Title: TG O-16:1_18:1_18:1

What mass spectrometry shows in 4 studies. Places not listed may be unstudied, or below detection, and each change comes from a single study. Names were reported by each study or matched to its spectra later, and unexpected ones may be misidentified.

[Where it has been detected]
• right ventricle (Ovis aries) [2 studies]
• bone (Homo sapiens) [1 study]
• adrenal gland (Mus musculus) [1 study]
• testis (Mus musculus) [1 study]